**PP_1273 (Multidrug efflux MFS outer membrane protein, putative) in Pseudomonas putida [Q88ND9]**

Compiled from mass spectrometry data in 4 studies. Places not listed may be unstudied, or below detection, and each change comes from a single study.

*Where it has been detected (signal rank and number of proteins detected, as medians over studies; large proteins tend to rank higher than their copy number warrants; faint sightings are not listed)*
- cultured cells: rank 1200 of 2000 (2 studies)

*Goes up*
- p-coumarate added to D-alanine and L-malate vs D-alanine and L-malate alone [engineered Pseudomonas putida KT2440 strain grown in M9 minimal medium]: quantified only in pCA + ala + mal (n=3)
- 24 h vs 8 h in deepwell plates [Pseudomonas putida KT2440 engineered strain 2595]: 3.8× (n=3)
- 48 h vs 8 h in deepwell plates [Pseudomonas putida KT2440 engineered strain 2595]: 5.4× (n=3)
- 24 h vs 8 h in tubes [Pseudomonas putida KT2440 engineered strain 2595]: quantified only in tube 24 h (n=3)
- 48 h vs 8 h in tubes [Pseudomonas putida KT2440 engineered strain 2595]: quantified only in tube 48 h (n=3)

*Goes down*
- CRISPRi PP_0368+PP_0812+PP_0813+PP_0815 vs control strain [Pseudomonas putida KT2440 CRISPRi strains engineered for isoprenol production]: quantified only in control (n=3)
- CRISPRi PP_0368+PP_0812+PP_0815+PP_2136 vs control strain [Pseudomonas putida KT2440 CRISPRi strains engineered for isoprenol production]: quantified only in control (n=3)